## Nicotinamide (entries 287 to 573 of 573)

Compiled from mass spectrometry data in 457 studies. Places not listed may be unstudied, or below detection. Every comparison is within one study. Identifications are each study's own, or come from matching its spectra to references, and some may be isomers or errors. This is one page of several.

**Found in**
glioblastoma neurospheres (Mus musculus) [1 study]
hypothalamus (Mus musculus) [1 study]
nucleus accumbens (Mus musculus) [1 study]
heart left ventricle (Mus musculus) [1 study]
cecal contents (Mus musculus with Clostridioides difficile) [1 study]
soft tissue sarcoma (Mus musculus) [1 study]
cecal contents (Mus musculus with Bacteroides thetaiotaomicron) [1 study]
feces (Mus musculus with Bacteroides thetaiotaomicron with Collinsella aerofaciens with Eubacterium rectale with Parabacteroides distasonis with Edwardsiella tarda) [1 study]
feces (Mus musculus with Bacteroides thetaiotaomicron with Collinsella aerofaciens with Eubacterium rectale with Parabacteroides distasonis with Edwardsiella tarda with Clostridium sporogenes) [1 study]
feces (Mus musculus with Bacteroides thetaiotaomicron) [1 study]
blood serum (Mus musculus with Bacteroides thetaiotaomicron with Collinsella aerofaciens with Eubacterium rectale with Parabacteroides distasonis with Edwardsiella tarda) [1 study]
blood serum (Mus musculus with Bacteroides thetaiotaomicron with Collinsella aerofaciens with Eubacterium rectale with Parabacteroides distasonis with Edwardsiella tarda with Clostridium sporogenes) [1 study]
blood serum (Mus musculus with Bacteroides thetaiotaomicron) [1 study]
blood serum (Mus musculus with Clostridium sporogenes) [1 study]
urine (Mus musculus with Bacteroides thetaiotaomicron with Collinsella aerofaciens with Eubacterium rectale with Parabacteroides distasonis with Edwardsiella tarda) [1 study]
urine (Mus musculus with Bacteroides thetaiotaomicron with Collinsella aerofaciens with Eubacterium rectale with Parabacteroides distasonis with Edwardsiella tarda with Clostridium sporogenes) [1 study]
urine (Mus musculus with Bacteroides thetaiotaomicron) [1 study]
urine (Mus musculus with Anaerostipes sp.) [1 study]
urine (Mus musculus with Citrobacter portucalensis) [1 study]
blood serum (Mus musculus with Citrobacter portucalensis) [1 study]
cecal contents (Mus musculus with Citrobacter portucalensis) [1 study]
blood plasma (Mus musculus with Plasmodium chabaudi) [1 study]
macrophages (Mus musculus) [1 study]
macrophages (Mus musculus with Homo sapiens) [1 study]
peritoneal macrophages (Mus musculus with Homo sapiens) [1 study]
red blood cells (Mus musculus) [1 study]
duodenum (Mus musculus) [1 study]
colon (Mus musculus) [1 study]
skeletal muscle (tibialis anterior) (Mus musculus) [1 study]
skeletal muscle (upper arm) (Mus musculus) [1 study]
4T1 cells (Mus musculus) [1 study]
hematopoietic stem and progenitor cells (Mus musculus) [1 study]
tumor-infiltrating neutrophils (Mus musculus) [1 study]
AML12 cells (Mus musculus) [1 study]
cecum (Mus musculus with microbial community) [1 study]
intestinal epithelial cells (Mus musculus) [1 study]
Fh1fl/fl cells (Mus musculus) [1 study]
Fh1-/- cells (Mus musculus) [1 study]
heart ventricle (Mus musculus) [1 study]
subcutaneous adipose tissue (Mus musculus) [1 study]
spleen B cells (Mus musculus) [1 study]
hypothalamus neurons (Mus musculus) [1 study]
lung airways (Mus musculus) [1 study]
tumor-associated myeloid cells (Mus musculus) [1 study]
cecal contents (Mus musculus with Eggerthella lenta) [1 study]
large intestine contents (Mus musculus) [1 study]
large intestine contents (Mus musculus with Eggerthella lenta) [1 study]
small intestine contents (Mus musculus with Eggerthella lenta) [1 study]
dorsal vagal complex (Mus musculus) [1 study]
choroid plexus (Mus musculus) [1 study]
peripheral blood mononuclear cells (Mus musculus) [1 study]
spleen macrophages (Mus musculus) [1 study]
liver macrophages (Mus musculus) [1 study]
dorsal root ganglion (Mus musculus) [1 study]
cultured kidney cells (Mus musculus) [1 study]
fetal brain (Mus musculus) [1 study]
fetal heart (Mus musculus) [1 study]
fetal liver (Mus musculus) [1 study]
colon contents (Mus musculus) [1 study]
HY19636 cells (Mus musculus) [1 study]
MEL cells (Mus musculus) [1 study]
erythroid progenitor cells (Mus musculus) [1 study]
brainstem (Mus musculus) [1 study]
small intestine (Mus musculus) [1 study]
embryonic liver (Mus musculus) [1 study]
embryonic cerebrospinal fluid (Mus musculus) [1 study]
colon mucosa (Mus musculus) [1 study]
CAR-T cells (Mus musculus) [1 study]
CD8 CAR-T cells (Mus musculus) [1 study]
stomach contents (Mus musculus) [1 study]
proximal small intestine contents (Mus musculus) [1 study]
mid small intestine contents (Mus musculus) [1 study]
white adipose tissue (Mus musculus) [1 study]
amygdala (Mus musculus) [1 study]
bronchoalveolar lavage fluid (Mus musculus) [1 study]
bone marrow-derived macrophages (Mus musculus with Escherichia coli) [1 study]
extensor digitorum longus muscle (Mus musculus) [1 study]
soleus muscle (Mus musculus) [1 study]
lung tumor-derived cell lines (Mus musculus) [1 study]
MPNST cell lines (Mus musculus) [1 study]
3T3-L1 cells (Mus musculus) [1 study]
natural killer cells (Mus musculus) [1 study]
CD4+ T cells (Mus musculus) [1 study]
astrocytes (Mus musculus) [1 study]
portal vein plasma (Mus musculus) [1 study]
small cell lung cancer cells (Mus musculus) [1 study]
T cells (Mus musculus) [1 study]
edible part (Musa acuminata) [1 study]
leaf (Nelumbo nucifera) [1 study]
leaf (Nicotiana tabacum) [1 study]
leaf (Nicotiana tabacum with Cucumber mosaic virus) [1 study]
edible part (Ocimum basilicum) [1 study]
leaf (Ocimum basilicum) [1 study]
skeletal muscle (Oryctolagus cuniculus) [1 study]
rumen liquid (Ovis aries) [1 study]
edible part (Phaseolus vulgaris) [1 study]
fruit (Phoenix dactylifera) [1 study]
red blood cells (Plasmodium falciparum with Homo sapiens) [1 study]
cultured cells (Porphyromonas gingivalis) [1 study]
cultured cells (Pseudomonas aeruginosa) [1 study]
several tissues (Pterocarpus macrocarpus) [1 study]
edible part (Pyrus communis) [1 study]
duodenum (Rattus norvegicus) [1 study]
ileum (Rattus norvegicus) [1 study]
amniotic fluid (Rattus norvegicus) [1 study]
esophageal epithelium (Rattus norvegicus) [1 study]
cortex (Rattus norvegicus) [1 study]
gastrocnemius muscle (Rattus norvegicus) [1 study]
skeletal muscle (vastus lateralis) (Rattus norvegicus) [1 study]
kidney (Rattus norvegicus) [1 study]
adrenal gland (Rattus norvegicus) [1 study]
colon (Rattus norvegicus) [1 study]
spleen (Rattus norvegicus) [1 study]
ovary (Rattus norvegicus) [1 study]
small intestine (Rattus norvegicus) [1 study]
brown adipose tissue (Rattus norvegicus) [1 study]
white adipose tissue (Rattus norvegicus) [1 study]
vena cava (Rattus norvegicus) [1 study]
cerebrospinal fluid (Rattus norvegicus) [1 study]
cerebral cortex (Rattus norvegicus) [1 study]
adult female worms (Schistosoma mansoni) [1 study]
fruit endocarp (Solanum lycopersicum) [1 study]
fruit locular tissue (Solanum lycopersicum) [1 study]
fruit skin (Solanum lycopersicum) [1 study]
edible part (Solanum lycopersicum) [1 study]
fruit (Solanum lycopersicum) [1 study]
edible part (Solanum tuberosum) [1 study]
edible part (Spinacia oleracea) [1 study]
cultured cells (Staphylococcus aureus) [1 study]
cultured cells (Streptococcus gordonii) [1 study]
cultured cells (Streptococcus oralis) [1 study]
liver (Sus scrofa) [1 study]
blood plasma (Tamiasciurus hudsonicus) [1 study]
cultured cells (Toxoplasma gondii) [1 study]
tachyzoites (Toxoplasma gondii) [1 study]
bradyzoite tissue cysts (Toxoplasma gondii) [1 study]
flag leaf (Triticum aestivum) [1 study]
cultured cells (Vibrio cholerae) [1 study]
tadpole (Xenopus tropicalis) [1 study]
tail (Xenopus tropicalis) [1 study]
whole tadpole (Xenopus tropicalis) [1 study]
leaf (Zea mays) [1 study]
edible part (Zea mays) [1 study]
gut (microbial community with Mus musculus) [1 study]
small intestine contents (microbial community with Mus musculus) [1 study]
cecal contents (microbial community with Mus musculus) [1 study]
feces (microbial community) [1 study]
stromatolite mat (microbial community) [1 study]
feces (microbial community with Canis lupus familiaris) [1 study]
small intestine lumen (microbial community with Homo sapiens) [1 study]
stool (microbial community with Homo sapiens) [1 study]

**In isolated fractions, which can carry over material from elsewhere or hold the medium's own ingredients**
culture medium (Mus musculus) [3 studies]
culture medium (Homo sapiens) [2 studies]
HL-1 cells, culture medium (Mus musculus) [2 studies]
cultured cells, culture medium (Acinetobacter johnsonii) [1 study]
cultured cells, culture medium (Acinetobacter radioresistens) [1 study]
cultured cells, culture medium (Eggerthella lenta) [1 study]
cultured cells, culture medium (Escherichia coli) [1 study]
BeWo cells, culture medium (Homo sapiens) [1 study]
breast milk, fat fraction (Homo sapiens) [1 study]
breast milk, skim fraction (Homo sapiens) [1 study]
HT-29 cells, culture medium (Homo sapiens) [1 study]
Caco-2 cells, culture medium (Homo sapiens) [1 study]
cardiac fibroblasts, culture medium (Homo sapiens) [1 study]
BT-474 cells, culture medium (Homo sapiens) [1 study]
CAR-T cells, culture medium (Homo sapiens) [1 study]
lymphoblastoid cell lines, culture medium (Homo sapiens) [1 study]
neural progenitor cells, culture medium (Homo sapiens) [1 study]
C2C12 myotubes, culture medium (Mus musculus) [1 study]
heart interstitial fluid, interstitial fluid (Mus musculus) [1 study]
kidney interstitial fluid, interstitial fluid (Mus musculus) [1 study]
liver interstitial fluid, interstitial fluid (Mus musculus) [1 study]
lung interstitial fluid, interstitial fluid (Mus musculus) [1 study]
cultured cells, culture medium (Veillonella parvula) [1 study]
reactor water, culture medium (microbial community) [1 study]

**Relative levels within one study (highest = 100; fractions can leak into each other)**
Canis lupus familiaris: duodenum 100, rectum 14, ileum 8, colon 4
Mus musculus: liver interstitial fluid interstitial fluid 100, heart interstitial fluid interstitial fluid 68, kidney interstitial fluid interstitial fluid 38, lung interstitial fluid interstitial fluid 19

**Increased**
MDI differentiation day 2 vs undifferentiated [mouse 3T3-L1 cells]: 1.6× (n=3)
MDI differentiation day 4 vs undifferentiated [mouse 3T3-L1 cells]: 2.4× (n=3)
MDI differentiation day 8 vs undifferentiated [mouse 3T3-L1 cells]: 2.9× (n=3)
recurrent angina vs angina-free at 9 months after PCI [blood plasma of patients with stable angina after percutaneous coronary intervention]: 2.1× (n=210)
DCBI injury and hemorrhagic shock vs sham, 120 min after end of shock [plasma of male Yorkshire swine]: 1.7× (n=5)
DCBI injury and hemorrhagic shock vs sham, 240 min after end of shock [plasma of male Yorkshire swine]: 2.1× (n=5)
ketogenic diet vs standard diet [blood plasma of AOM/DSS colorectal cancer model mice with a humanized gut microbiome]: 1.9× (n=7)
immediately after sprint-interval exercise vs before exercise [blood plasma of untrained adult men in the sprint-interval exercise arm]: 1.8× (n=10)
LPS + IFN-gamma (18 h) vs untreated, in wild-type cells [bone marrow-derived macrophages from mice]: 3.2× (n=4)
LPS (24 h) vs untreated, in wild type [mouse bone marrow-derived macrophages]: 3.3× (n=5)
LPS (24 h) vs untreated, in Nos2 knockout [mouse bone marrow-derived macrophages]: 3.6× (n=5)
adipogenic vs control medium, both with normal glucose at 21 days [culture medium from human bone marrow mesenchymal stromal cells]: 2.2× (n=4)
MCJ knockout vs wild type [CD8 CAR-T cells generated in vitro from mouse lymph node and spleen T cells]: 24× (n=3)
Bacteroides thetaiotaomicron mono-colonization vs germ-free [cecal contents of adult male Swiss Webster mice]: 3.3× (n=4)
amoxicillin vs vehicle [luminal contents of the cecum of C57BL/6 mice]: 3.4× (n=6)
day 18 of induction therapy (including pegylated asparaginase) vs diagnosis before treatment [cerebrospinal fluid of pediatric acute lymphoblastic leukemia patients]: 1.7× (n=57)
amoxicillin vs vehicle [luminal contents of the colon of C57BL/6 mice]: 8.2× (n=5)
ridA knockout vs wild type [Salmonella enterica serovar Typhimurium cells grown in M9 minimal medium]: 1.9× (n=6)
6 h after SAM withdrawal vs 0 h [SAM1 SAM2 double-knockout Saccharomyces cerevisiae cells (CEN.PK)]: 2.4× (n=3)
15 h after SAM withdrawal vs 0 h [SAM1 SAM2 double-knockout Saccharomyces cerevisiae cells (CEN.PK)]: 1.7× (n=3)
amoxicillin vs vehicle [luminal contents of the distal small intestine of C57BL/6 mice]: 170× (n=6)
SHIN1 (48 h) vs vehicle [lineage-depleted erythroid progenitor cells from E14.5 mouse fetal liver, expanded in culture]: 1.5× (n=3)
early stage ESCC tumour vs normal tissue [esophageal mucosa tissue from people with or without esophageal squamous cell carcinoma]: 2.4× (n=16)
Bacteroides thetaiotaomicron mono-colonization vs germ-free [feces of adult male Swiss Webster mice]: 3.3× (n=4)
Crohn's disease vs healthy controls [human feces]: 3.9× (n=27)
anoxia (0.1% O2) vs normoxia (21% O2) [human HCT-116 colorectal cancer cells, aqueous-phase metabolite extract]: 2.1× (n=10)
10 Gy irradiation vs no irradiation, both iron-infused [heart of adult mice]: 1.8× (n=5)
11 Gy irradiation vs no irradiation, both iron-infused [heart of adult mice]: 2× (n=5)
MuRF1 shRNA vs scrambled shRNA, no stretch [culture medium of HL-1 atrial cardiomyocyte cells transduced with MuRF1 shRNA adenovirus vs culture medium of HL-1 atrial cardiomyocyte cells transduced with scrambled shRNA adenovirus]: 1.5× (n=6)
100 nM folic acid vs 2,000 nM folic acid (6 days) [human K562 cells cultured in RPMI]: 1.7× (n=4)
olaparib-resistant (T320) vs drug-naive parental, both off drug [human Kuramochi ovarian cancer cells adapted to 320 uM olaparib vs human Kuramochi ovarian cancer cells, drug-naive parental]: 3.7× (n=3)
ozone vs filtered air, saline-sensitized [microdissected lung airways of adult male BALB/c mice]: 2.2× (n=8)
house dust mite sensitization vs saline, filtered air [microdissected lung airways of adult male BALB/c mice]: 2× (n=8)
forced suspension vs attached culture, DMSO, 24 h [human MDA-MB-453 breast cancer cells cultured with 13C11-tryptophan]: 2.6× (n=3)
homocysteine medium (8 h) vs methionine medium [human MDA-MB-468 breast cancer cells]: 1.9× (n=4)
homocysteine medium (12 h) vs methionine medium [human MDA-MB-468 breast cancer cells]: 1.9× (n=4)
homocysteine medium (24 h) vs methionine medium [human MDA-MB-468 breast cancer cells]: 1.8× (n=4)
homocysteine medium (48 h) vs methionine medium [human MDA-MB-468 breast cancer cells]: 2× (n=4)
Exoc5 knockdown vs control [canine MDCK kidney cells]: 1.6× (n=6)
inosine vs vehicle, both in 2,000 nM folic acid [mouse erythroleukemia (MEL) cells]: 3.8× (n=3)
inosine vs vehicle, both in 100 nM folic acid [mouse erythroleukemia (MEL) cells]: 4.2× (n=3)
amoxicillin vs vehicle [luminal contents of the mid small intestine of C57BL/6 mice]: 31× (n=6)
BCS vs vehicle [human NALM6 leukemia cells]: 1.6× (n=3)
chemoresistant NCI/ADR-RES vs chemosensitive parental OVCAR-8 cells [human NCI/ADR-RES cancer cells vs human OVCAR-8 ovarian cancer cells]: 1.7× (n=4)
primary fibrolamellar carcinoma vs adjacent non-malignant liver [tumor tissue from people with fibrolamellar carcinoma vs liver tissue from people]: 1.9× (n=6)
BCS vs vehicle [human SEM leukemia cells]: 1.8× (n=3)
ASCL1-high neuroendocrine floaters vs ASCL1-low non-neuroendocrine stickers [small cell lung cancer cells derived from Rb1/Trp53 floxed (RP) mouse tumours]: 3.6× (n=10)

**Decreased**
270 min into clamp vs baseline, in controls [EDTA blood samples from adolescents]: 2.3× (n=6)
270 min into clamp vs baseline, in PCOS [EDTA blood samples from adolescents]: 1.5× (n=18)
septic shock vs ambulatory controls [plasma from adult humans]: 3.2× (n=19)
bacteremia without sepsis vs ambulatory controls [plasma from adult humans]: 3.7× (n=18)
cardiogenic shock vs ambulatory controls [plasma from adult humans]: 2.6× (n=19)
Dp16 vs wild type, both on control diet [plasma of male and female mice]: 1.7× (n=10)
Crohn disease vs ulcerative colitis [serum of adult people]: 1.9× (n=20)
Plasmodium falciparum malaria vs before infection [serum of children]: 3.1× (n=99)
8% hypoxia for 2 days vs normoxia [serum of mice]: 1.5× (n=8)
STZ plus high-fat diet (STAM) vs control at 10 weeks of age [serum of male C57BL/6 STAM-model mice at 10 weeks of age]: 1.8× (n=5)
200 nM GSK2194069 vs vehicle control [human BT-474 breast cancer cells]: 1.6× (n=3)
500 nM GSK2194069 vs vehicle control [human BT-474 breast cancer cells]: 1.5× (n=3)
streptomycin treatment vs untreated [cecal contents of adult C57BL/6 mice]: 19× (n=4)
five-member bacterial community vs germ-free [cecal contents of adult male Swiss Webster mice]: 4.1× (n=9)
six-member bacterial community vs germ-free [cecal contents of adult male Swiss Webster mice]: 5.4× (n=9)
Citrobacter portucalensis mono-colonization vs germ-free [cecal contents of adult male Swiss Webster mice]: 3× (n=8)
methotrexate (24 h) vs control [cerebrospinal fluid of CD-1 mice]: 2.6× (n=6)
embryonic (E14.5) CSF vs adult female CSF, both fresh [fresh cerebrospinal fluid of CD-1 mice vs fresh cerebrospinal fluid of adult CD-1 mice]: 7.7× (n=4)
embryonic (E14.5) CSF vs adult male CSF, both fresh [fresh cerebrospinal fluid of CD-1 mice vs fresh cerebrospinal fluid of adult CD-1 mice]: 9.6× (n=4)
embryonic (E14.5) CSF vs adult female CSF, both frozen [frozen cerebrospinal fluid of CD-1 mice vs frozen cerebrospinal fluid of adult CD-1 mice]: 11× (n=4)
embryonic (E14.5) CSF vs adult male CSF, both frozen [frozen cerebrospinal fluid of CD-1 mice vs frozen cerebrospinal fluid of adult CD-1 mice]: 14× (n=4)
11 Gy irradiation vs not irradiated, both after saline infusion [colon of mice]: 1.7× (n=4)
rapamycin vs DMSO, gem1 knockout [Saccharomyces cerevisiae cells grown in YPAD medium]: 1.6× (n=4)
5% D-tagatose vs no D-tagatose, both with 0.2% glucose [Streptococcus gordonii DL1 cells grown in chemically defined medium with 0.2% glucose]: 1.5× (n=4)
Escherichia coli colonization vs germ-free [feces of germ-free C57BL/6 mice]: 4.4× (n=3)
Clostridium sporogenes mono-colonization vs germ-free [feces of adult male Swiss Webster mice]: 2.1× (n=4)
week 4 vs week 1 after diagnosis [stool of people with primary Clostridioides difficile infection]: 1.9× (n=36)
age 24 months vs birth [feces of infants and young children]: 4× (n=40)
grain-based chow vs low-fiber purified diet, both with anti-PD-1 [feces of female C57BL/6J mice bearing subcutaneous tumors]: 3.4× (n=6)
Altered Schaedler flora colonization vs germ-free [feces of adult male C57BL/6 mice]: 12× (n=6)
specific pathogen free microbiota vs germ-free [feces of adult male C57BL/6 mice]: 10× (n=6)
high temperature vs control temperature, 10 days [flag leaves of stay-green bread wheat genotype]: 1.8× (n=6)
FoxO1,3,4 muscle knockout vs FoxO1,3,4flox/flox, both not immobilized [gastrocnemius muscle of 4-month-old male muscle-specific FoxO1,3,4 triple-knockout mice vs gastrocnemius muscle of 4-month-old male FoxO1,3,4flox/flox mice]: 1.5× (n=4)
paclitaxel (24 h) vs untreated [human HCT-116 colorectal cancer cells]: 1.6× (n=4)
CHCHD10 S55L mutant vs wild type at 225 days [heart tissue of mice]: 1.5× (n=5)
CHCHD10 S59L/+ knock-in vs wild type [heart of symptomatic mice]: 1.6× (n=12)
R92W-TnT hypertrophic cardiomyopathy mutant vs control [heart tissue of mice from the R92W-TnT hypertrophic cardiomyopathy model line]: 1.6× (n=8)
transverse aortic constriction vs sham surgery, both on vehicle [heart tissue of mice]: 1.6× (n=4)
bupropion vs no drug, both in 30 mM glucose [Schwann cells derived from human pluripotent stem cells]: 2.1× (n=4)
1000 nM methotrexate (24 h) vs vehicle [human K562 cells]: 2.1× (n=10)
olaparib (320 uM, 24 h) vs untreated, in resistant cells [human Kuramochi ovarian cancer cells adapted to 320 uM olaparib]: 2.4× (n=3)
CDAHFD for 1 week vs standard chow diet [liver of adult male C57BL/6J mice]: 2.1× (n=6)
CDAHFD for 4 weeks vs standard chow diet [liver of adult male C57BL/6J mice]: 2.5× (n=6)
CDAHFD for 8 weeks vs standard chow diet [liver of adult male C57BL/6J mice]: 2.4× (n=6)
CDAHFD for 12 weeks vs standard chow diet [liver of adult male C57BL/6J mice]: 2.6× (n=6)
iron dextran infusion vs saline infusion, without irradiation [liver of adult mice]: 1.5× (n=4)
hyperoxia (>95% O2) vs room air, saline-treated [lungs of adult female C57BL/6 mice]: 2× (n=3)
100 nM folic acid for 6 days vs 2,000 nM folic acid [mouse erythroleukemia (MEL) cells in culture]: 1.5× (n=3)
maturity period vs expansion period [mother bulbs of field-grown Corydalis yanhusuo]: 2.3× (n=3)
no added ammonium vs 3 g/L ammonium, both with 160 mg/L CTAB at high oxygen pressure [filtered water from membrane biofilm reactors degrading CTAB, composite and polypropylene membranes pooled]: 2× (n=6)
pasture-finished vs grain-finished [cooked pectoralis profundus muscle of Black Angus cattle]: 1.9× (n=18)
Berkeley sickle cell disease model vs wild type [spleen of aged C57BL/6 mice]: 1.7× (n=8)
Berkeley sickle cell disease vs wild type [CD11b-positive macrophages isolated from spleen of female mice]: 1.9× (n=10)
six-member bacterial community vs germ-free [urine of adult male Swiss Webster mice]: 1.9× (n=3)
cows with metritis vs matched cows without metritis, on the day of metritis diagnosis [uterine fluid of Holstein dairy cows]: 8.1× (n=52)

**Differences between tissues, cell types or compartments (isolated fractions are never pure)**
galea vs brain, day 3 post-infection [Mus musculus tissue homogenate supernatant]: 2.4× lower (n=5)
ileum vs duodenum [intestinal contents of healthy adult dogs]: 12× lower (n=6)
kidney vs heart [Mus musculus]: 1.9× lower (n=8)
kidney vs heart interstitial fluid [Mus musculus interstitial fluid]: 2.2× lower (n=8)
liver vs pancreas cancer cell lines [Homo sapiens]: 1.8× lower (n=25)
lung vs heart interstitial fluid [Mus musculus interstitial fluid]: 2.7× lower (n=8)
CNS vs spleen, on copper replete diet [Homo sapiens]: 1.9× lower (n=6)
tumor interstitial fluid vs plasma [Mus musculus]: 5.3× higher (n=14)